# Endonuclease domain containing 1 (ENDOD1) in Macaca mulatta

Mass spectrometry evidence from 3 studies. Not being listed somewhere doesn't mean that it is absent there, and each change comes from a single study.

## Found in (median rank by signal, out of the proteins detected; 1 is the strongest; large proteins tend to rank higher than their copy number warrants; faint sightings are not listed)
* cerebrospinal fluid — #300 of 750 (1 study)
* skeletal muscle — #700 of 2000 (1 study)
* femoral artery — #920 of 3500 (1 study)
* hypothalamus — #1300 of 6100 (1 study)
* femoral vein — #960 of 3300 (1 study)
* cecum — #1700 of 6500 (1 study)
* primary visual cortex — #770 of 1200 (1 study)
* dorsolateral prefrontal cortex — #740 of 1100 (1 study)
* supramarginal gyrus — #1800 of 6200 (1 study)
* carotid artery — #1500 of 4500 (1 study)
* skin of back — #1700 of 5300 (1 study)
* frontal pole — #1800 of 6000 (1 study)
* lung — #1900 of 6200 (1 study)
* pituitary gland — #2100 of 7200 (1 study)
* aortic arch — #1700 of 4800 (1 study)
* hippocampus — #1900 of 5800 (1 study)
* facial skin — #1500 of 3400 (1 study)
* fallopian tube — #2100 of 6400 (1 study)
* superior temporal gyrus — #2000 of 6000 (1 study)
* ovary — #1900 of 4400 (1 study)
* uterus — #2400 of 4800 (1 study)
* stomach — #2800 of 6600 (1 study)
* spleen — #2800 of 6400 (1 study)
* ileocecum — #2600 of 5300 (1 study)
* pancreas — #2700 of 5300 (1 study)
* thyroid gland — #2900 of 5000 (1 study)
* kidney — #3200 of 5900 (1 study)
* adrenal gland — #3700 of 7100 (1 study)
* duodenum — #3700 of 5900 (1 study)
* liver — #3400 of 4900 (1 study)
* thymus — #4600 of 6800 (1 study)